bolA (Morphogene protein BolA) in Pseudomonas aeruginosa [Q9I584]

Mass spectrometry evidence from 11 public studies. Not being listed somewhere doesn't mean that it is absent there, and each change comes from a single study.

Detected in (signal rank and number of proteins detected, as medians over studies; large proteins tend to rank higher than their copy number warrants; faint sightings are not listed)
cultured cells  no. 1300 of 3300 (8 studies, middle half 1200 to 1500)
pellicle biofilm  no. 1200 of 1800 (1 study)

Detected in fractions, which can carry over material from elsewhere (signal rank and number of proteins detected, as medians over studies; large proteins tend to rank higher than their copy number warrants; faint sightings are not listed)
cultured cells, soluble fraction  no. 450 of 2200 (1 study)

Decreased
oxaborole-resistant mutant 11 vs wild type — Pseudomonas aeruginosa cultured in LB medium to early stationary phase — 2x (n=4)

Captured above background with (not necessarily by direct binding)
DXPS-ABP 1 adduct pull-down vs biotin control — pull-downs from Pseudomonas aeruginosa PAO1 lysate with immobilized DXPS-ABP 1 adducts — 2.1x (n=3, technical repeats)